# SEC24C (Protein transport protein Sec24C), Homo sapiens (entries 1 to 252 of 1009)

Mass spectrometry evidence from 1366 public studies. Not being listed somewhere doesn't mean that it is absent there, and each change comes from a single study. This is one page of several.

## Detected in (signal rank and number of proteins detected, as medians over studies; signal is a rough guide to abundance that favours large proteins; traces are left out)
NCI-H660 cells | rank 300 of 9500 (1 study)
PC-3 cells | rank 260 of 5800 (10 studies, middle half 200 to 360)
HFFF2 cells (Homo sapiens with Human betaherpesvirus 5) | rank 320 of 6800 (1 study)
PC-3 and PC-3M cells | rank 210 of 2600 (1 study)
low-grade serous ovarian cancer cells | rank 300 of 3400 (1 study)
LM2 cells | rank 440 of 7400 (1 study)
PSN1 cells | rank 490 of 8900 (1 study)
ovarian clear cell carcinoma cells | rank 420 of 6100 (1 study)
retinal pigment epithelium | rank 460 of 7100 (1 study)
colon goblet cells | rank 450 of 6800 (1 study)
K029A cells | rank 450 of 6600 (1 study)
RC-K8 cells | rank 490 of 7800 (1 study)
EBC-1 cells | rank 480 of 7100 (1 study)
LGG275 astrocytoma cells | rank 420 of 5300 (1 study)
MDA-MB-231-LM2 cells | rank 450 of 5600 (1 study)
tumor | rank 480 of 6200 (1 study)
bone marrow-derived mesenchymal stromal cells | rank 170 of 650 (1 study)
NCI-H929 cells | rank 630 of 8500 (1 study)
cholangiocytes | rank 590 of 7500 (1 study)
lymphoblastoid cells | rank 410 of 3600 (2 studies, 350 to 470)
bone marrow plasma cells | rank 480 of 4900 (2 studies, 340 to 640)
MFM223 and MDA-MB-231 cells | rank 580 of 6900 (1 study)
transplanted colon organoids | rank 480 of 4700 (1 study)
HMy2.C1R cells | rank 620 of 7700 (1 study)
hTERT RPE-1 cells | rank 600 of 7100 (3 studies, 470 to 740)
medulloblastoma tumor | rank 660 of 8300 (1 study)
SNU-423 cells | rank 610 of 6600 (1 study)
exocrine pancreas | rank 580 of 5800 (2 studies, 540 to 610)
oocytes | rank 330 of 1900 (1 study)
endothelial cells | rank 500 of 4300 (1 study)
iPSC-derived neural cells | rank 700 of 8300 (1 study)
H441 cells | rank 680 of 7700 (2 studies, 480 to 870)
Kasumi-1 cells | rank 520 of 4500 (3 studies, 500 to 1100)
SCC13 cells | rank 520 of 4400 (1 study)
placenta barrier model | rank 660 of 7000 (1 study)
BLM cells | rank 700 of 7700 (1 study)
hepatic progenitor cells | rank 460 of 3400 (1 study)
NCI-H1568 cells | rank 680 of 7200 (1 study)
HCC827 cells | rank 540 of 4500 (2 studies, 420 to 660)
HMC3 cells | rank 720 of 8100 (2 studies, 700 to 750)
pericytes | rank 650 of 6500 (1 study)
TIG-3 cells | rank 660 of 6700 (1 study)
pancreatic islets | rank 560 of 4700 (3 studies, 540 to 960)
A1847 cells | rank 540 of 4400 (1 study)
A549 cells (Homo sapiens with Simian adenovirus Y25 with Severe acute respiratory syndrome coronavirus 2) | rank 650 of 6400 (1 study)
fibroblasts (Homo sapiens with human cytomegalovirus) | rank 670 of 6600 (1 study)
VL-17A cells | rank 640 of 6100 (1 study)
SNU-C5 cells (Homo sapiens with Escherichia coli) | rank 790 of 9100 (1 study)
OECM-1 cells | rank 680 of 6700 (1 study)
HFFF2 cells | rank 680 of 6700 (1 study)
iPSC-derived retinal pigment epithelium | rank 730 of 7600 (1 study)
kidney tubular epithelial cells | rank 800 of 9200 (1 study)
intestinal epithelial cell monolayers | rank 620 of 5500 (1 study)
SNU-C5 cells | rank 750 of 8000 (1 study)
fibroblasts (Homo sapiens with Human betaherpesvirus 5) | rank 700 of 6900 (1 study)
MNT-1 cells | rank 640 of 5800 (2 studies, 420 to 870)
MDA-MB-468 cells | rank 640 of 5600 (5 studies, 300 to 890)
prostate cancer organoids | rank 720 of 7100 (1 study)
SaOS-2 cells | rank 720 of 7000 (1 study)
COR-L24 cells | rank 790 of 8500 (1 study)
SW1990 cells | rank 720 of 7000 (1 study)
RERF-LC-KJ cells | rank 490 of 3300 (1 study)
OVCAR-8 cells | rank 680 of 6000 (3 studies, 580 to 880)
urothelial tumor cells | rank 540 of 3700 (1 study)
organotypic epidermis | rank 720 of 6700 (1 study)
C3A cells | rank 520 of 3400 (1 study)
endothelial colony forming cells | rank 810 of 8300 (1 study)
SW1710 cells | rank 450 of 2500 (1 study)
T2 cells | rank 610 of 4700 (1 study)
MRC-5 cells (Homo sapiens with Simian adenovirus Y25 with Severe acute respiratory syndrome coronavirus 2) | rank 690 of 5900 (1 study)
lymphoma cell lines | rank 870 of 9100 (1 study)
A549-hACE2 cells | rank 750 of 6700 (1 study)
ovarian carcinoma | rank 620 of 4400 (1 study)
cervical squamous cell carcinoma cells | rank 740 of 6300 (1 study)
Huh1 cells | rank 710 of 5900 (2 studies, 400 to 1000)
urothelial tumoroids | rank 580 of 3800 (1 study)
293T cells (Homo sapiens with Severe acute respiratory syndrome coronavirus 2) | rank 820 of 7600 (1 study)
craniopharyngioma | rank 560 of 3600 (1 study)
H4 cells | rank 670 of 5100 (1 study)
patient-derived tumoroids | rank 770 of 6600 (1 study)
lentoid bodies | rank 880 of 8700 (1 study)
low-grade serous ovarian carcinoma cell lines | rank 700 of 5500 (1 study)
LS180 cells | rank 1000 of 11000 (1 study)
medulloblastoma | rank 840 of 7700 (2 studies, 640 to 1000)
MCF7-TR cells | rank 540 of 3100 (1 study)
143B cells | rank 650 of 4500 (1 study)
MCF7 and T47D cells | rank 830 of 7400 (1 study)
A673 cells | rank 740 of 5900 (2 studies, 730 to 760)
A549-hACE2 cells (Homo sapiens with Severe acute respiratory syndrome coronavirus 2) | rank 790 of 6700 (1 study)
C-28/I2 cells | rank 600 of 3800 (1 study)
jejunal enterocytes | rank 760 of 6200 (1 study)
D283 Med cells | rank 950 of 9600 (1 study)
MDA-MB-415 cells | rank 620 of 4000 (1 study)
iPSC-derived neuronal cells | rank 860 of 7600 (1 study)
KBM-7 cells | rank 860 of 7500 (1 study)
NALM-6 cells | rank 890 of 8100 (1 study)
bladder cancer cell lines | rank 690 of 4900 (1 study)
mammary epithelial and breast cancer cell lines | rank 650 of 4300 (1 study)
liver sinusoidal endothelial cells | rank 820 of 6800 (1 study)
TEX cells | rank 820 of 6800 (1 study)
Ewing sarcoma xenograft tumors (Homo sapiens with Mus musculus) | rank 750 of 5600 (1 study)
pancreatic neuroendocrine neoplasm | rank 840 of 7000 (1 study)
NCI-H1975 cells | rank 740 of 5500 (2 studies, 670 to 810)
JJN-3 cells | rank 930 of 8400 (1 study)
TT cells | rank 910 of 8100 (1 study)
NB1 cells | rank 930 of 8300 (2 studies, 880 to 980)
T47D cells | rank 670 of 4300 (8 studies, middle half 530 to 780)
SW480 and SW620 cells | rank 620 of 3700 (1 study)
BJ-5ta cells | rank 820 of 6400 (1 study)
cancer-associated fibroblasts | rank 840 of 6700 (2 studies, 660 to 1000)
giant cell tumor of bone cells | rank 860 of 7000 (1 study)
T24 cells | rank 690 of 4400 (4 studies, 360 to 1300)
OVSAHO cells | rank 740 of 5000 (1 study)
VCaP cells | rank 830 of 6300 (2 studies, 760 to 910)
breast tumor | rank 670 of 4100 (7 studies, 610 to 860)
dental pulp stem cells | rank 700 of 4400 (1 study)
myospheres | rank 520 of 2500 (1 study)
vertebra | rank 800 of 5700 (1 study)
LS1034 cells | rank 950 of 7900 (1 study)
iPSC-derived endothelial cells | rank 880 of 6700 (1 study)
iPSC-derived microglia | rank 880 of 6700 (2 studies, 730 to 1000)
K562 cells | rank 820 of 5900 (24 studies, middle half 700 to 1100)
iPSC-derived cardioids | rank 730 of 4600 (1 study)
kidney tubules | rank 760 of 5000 (1 study)
H1299 cells | rank 930 of 7300 (3 studies, 550 to 1500)
femoral artery | rank 660 of 3600 (1 study)
luminal progenitor cells | rank 830 of 5800 (1 study)
brain microvascular endothelial cells | rank 760 of 4900 (5 studies, 590 to 970)
THP-1 macrophages (Homo sapiens with Vaccinia virus) | rank 930 of 7200 (1 study)
HepAD38 cells | rank 730 of 4400 (1 study)
HUVEC | rank 860 of 6000 (7 studies, 580 to 1100)
SK-MEL-2 cells | rank 900 of 6600 (1 study)
renal proximal tubular epithelial cells | rank 960 of 7500 (1 study)
1BR3-hTERT cells | rank 960 of 7400 (1 study)
Huh7 cells (Homo sapiens with MERS coronavirus) | rank 920 of 6900 (1 study)
WaGa cells (Homo sapiens with Merkel cell polyomavirus) | rank 720 of 4200 (1 study)
JeKo-1 cells | rank 830 of 5500 (1 study)
iPSC-derived astrocytes (Homo sapiens with JC polyomavirus) | rank 980 of 7600 (1 study)
DKFZ-BT66 cells | rank 850 of 5700 (1 study)
valve interstitial cells | rank 980 of 7600 (1 study)
U2OS cells | rank 770 of 4700 (19 studies, middle half 460 to 1100)
cultured cancer cells | rank 1000 of 8300 (1 study)
LNCaP cells | rank 800 of 5000 (8 studies, middle half 530 to 850)
HFF-1 cells (Homo sapiens with Human betaherpesvirus 5) | rank 800 of 5100 (1 study)
renal proximal tubular epithelial cells (Homo sapiens with BK polyomavirus) | rank 980 of 7500 (1 study)
NCI-H838 cells | rank 640 of 3100 (1 study)
internal thoracic artery endothelial cells | rank 620 of 3000 (1 study)
UPMM2 cells | rank 620 of 3000 (1 study)
skin organoid epidermis | rank 950 of 7100 (1 study)
CaOV3 cells | rank 810 of 5000 (1 study)
U251 cells | rank 840 of 5400 (3 studies, 680 to 980)
DAOY cells | rank 880 of 5900 (2 studies, 740 to 1000)
pancreatic cancer cell lines | rank 680 of 3500 (1 study)
THP-1 cells (Homo sapiens with Semliki Forest virus) | rank 800 of 4900 (1 study)
intestinal organoid monolayers (Homo sapiens with microbial community) | rank 920 of 6300 (1 study)
KM12 cells | rank 850 of 5500 (2 studies, 640 to 1100)
pelvis | rank 850 of 5400 (1 study)
midbrain organoids | rank 760 of 4400 (2 studies, 620 to 910)
BT-549 cells | rank 890 of 5900 (4 studies, 250 to 1600)
pelvis bone marrow | rank 860 of 5500 (1 study)
patient-derived glioblastoma cells | rank 740 of 4100 (1 study)
vertebra bone marrow | rank 850 of 5400 (1 study)
colorectal cancer organoids | rank 920 of 6200 (3 studies, 770 to 1300)
SK-MEL-147 cells | rank 1000 of 8000 (1 study)
metastatic tumor | rank 530 of 2100 (1 study)
SW48 cells | rank 680 of 3400 (1 study)
N/TERT keratinocytes | rank 800 of 4700 (1 study)
UPMM3 cells | rank 670 of 3200 (1 study)
ovarian tumor | rank 1000 of 7300 (3 studies, 780 to 1400)
pericytes (Homo sapiens with Human immunodeficiency virus 1 with Severe acute respiratory syndrome coronavirus 2) | rank 950 of 6500 (1 study)
SW1463 cells | rank 1100 of 8600 (1 study)
MKL-1 cells (Homo sapiens with Merkel cell polyomavirus) | rank 750 of 3900 (1 study)
Huh7 cells | rank 990 of 6900 (13 studies, middle half 770 to 1400)
PeTa cells | rank 730 of 3700 (1 study)
Panc 10.05 cells | rank 890 of 5500 (1 study)
jejunal mucosa | rank 960 of 6400 (1 study)
OPM-2 cells | rank 1100 of 8100 (1 study)
pancreas | rank 720 of 3600 (6 studies, 630 to 1200)
Calu-3 cells (Homo sapiens with Severe acute respiratory syndrome coronavirus 2) | rank 1000 of 7400 (4 studies, 860 to 1500)
CHME3 cells | rank 740 of 3800 (1 study)
OE33 cells | rank 890 of 5500 (1 study)
Hep3B2.1-7 cells | rank 980 of 6600 (1 study)
colon organoids | rank 700 of 3300 (3 studies, 500 to 1100)
pancreatic duct-like organoids | rank 880 of 5200 (2 studies, 820 to 940)
Caco-2 cells | rank 850 of 4900 (6 studies, 400 to 2600)
small intestine epithelium | rank 360 of 890 (1 study)
trophectoderm-like cells | rank 1100 of 8600 (1 study)
embryoid bodies | rank 1000 of 7200 (1 study)
LP-1 cells | rank 1100 of 8100 (1 study)
HPNE cells | rank 870 of 4900 (1 study)
bone marrow stromal stem cells | rank 750 of 3700 (1 study)
chronic lymphocytic leukemia cells | rank 760 of 3800 (3 studies, 700 to 1100)
pericytes (Homo sapiens with Severe acute respiratory syndrome coronavirus 2) | rank 1000 of 6500 (1 study)
UM-UC-3 cells | rank 800 of 4100 (2 studies, 510 to 1100)
prostate tumor orthograft (Homo sapiens with Mus musculus) | rank 670 of 3000 (1 study)
SeAx cells | rank 730 of 3500 (1 study)
pancreatic cancer cells | rank 1000 of 7000 (2 studies, 650 to 1400)
skull bone marrow | rank 820 of 4300 (1 study)
LM3 cells | rank 910 of 5300 (1 study)
pancreatic stellate cells | rank 820 of 4200 (1 study)
NP/inner annulus fibrosus | rank 400 of 990 (1 study)
cardiac endothelial cells | rank 1200 of 8400 (1 study)
induced neurons | rank 970 of 5900 (5 studies, 540 to 1700)
lung microvascular endothelial cells | rank 860 of 4600 (1 study)
NCI-H2030 cells | rank 950 of 5600 (2 studies, 810 to 1100)
A-498 cells | rank 930 of 5300 (2 studies, 880 to 980)
Calu-3 cells | rank 1100 of 7400 (2 studies, 890 to 1300)
honeycomb cyst airway | rank 760 of 3500 (1 study)
Huh7 cells (Homo sapiens with SARS coronavirus) | rank 1000 of 6500 (1 study)
LNCaP AI cells | rank 1100 of 6700 (1 study)
iPSC-derived neural stem cells (Homo sapiens with Dengue virus) | rank 500 of 1500 (1 study)
peripheral blood mononuclear cells | rank 990 of 5900 (5 studies, 630 to 2200)
A549 cells (Homo sapiens with Human adenovirus C serotype 5) | rank 970 of 5600 (1 study)
A549 cells (Homo sapiens with Influenza B virus) | rank 940 of 5300 (1 study)
cortical organoids | rank 900 of 4900 (4 studies, 640 to 1100)
cultured breast cell line | rank 1100 of 6900 (1 study)
enteroids | rank 1000 of 6300 (1 study)
memory T cells | rank 960 of 5500 (1 study)
adrenal gland | rank 1000 of 6300 (3 studies, 1000 to 1400)
U1 cells (Homo sapiens with Human immunodeficiency virus 1) | rank 1000 of 6400 (1 study)
skeletal muscle myotubes | rank 760 of 3400 (2 studies, 280 to 1200)
KM12SM cells | rank 1100 of 6700 (1 study)
IMR-90 cells | rank 1100 of 7500 (1 study)
Patu-T cells | rank 690 of 2800 (1 study)
CD4+CCR6+ T cells | rank 920 of 5000 (1 study)
neural stem cells | rank 1200 of 8400 (2 studies, 900 to 1500)
HepG2 cells | rank 1000 of 5800 (21 studies, middle half 860 to 1300)
CD34+ hematopoietic stem/progenitor cells | rank 1100 of 7000 (1 study)
jejunal enteroids | rank 1100 of 6700 (1 study)
RD cells | rank 1200 of 7700 (2 studies, 1000 to 1300)
aortic endothelial cells | rank 1000 of 6100 (2 studies, 890 to 1200)
iPSC-derived macrophages | rank 890 of 4500 (4 studies, 310 to 1500)
CD8+ CAR-T cells | rank 1100 of 6400 (1 study)
granulosa cells | rank 840 of 4000 (4 studies, 740 to 1200)
iPSC-derived neural stem cells | rank 510 of 1500 (1 study)
LPS141 cells | rank 1100 of 6600 (1 study)
decidua | rank 580 of 1900 (1 study)
EGI-1 cells | rank 1000 of 5800 (1 study)
KM12C cells | rank 1100 of 6800 (1 study)
proximal tubular epithelial cells | rank 1100 of 6400 (1 study)
blood outgrowth endothelial cells | rank 1200 of 8300 (1 study)
AML blasts | rank 1000 of 5800 (2 studies, 550 to 1500)
U-87 MG cells | rank 960 of 5200 (4 studies, 750 to 1100)
1321N1 cells | rank 1400 of 11000 (1 study)
urothelial cells (Homo sapiens with BK polyomavirus) | rank 1200 of 7500 (1 study)
A549 cells | rank 1100 of 6200 (31 studies, middle half 820 to 1200)
mammary xenograft tumor (Homo sapiens with Mus musculus) | rank 1200 of 8100 (1 study)
macrophages | rank 810 of 3600 (2 studies, 760 to 870)
A431 cells | rank 1100 of 6200 (4 studies, 1000 to 1200)
differentiated neural progenitor cells | rank 1000 of 5900 (1 study)
1411H cells | rank 620 of 2100 (1 study)
DKFZ-BT40 cells | rank 1000 of 5600 (1 study)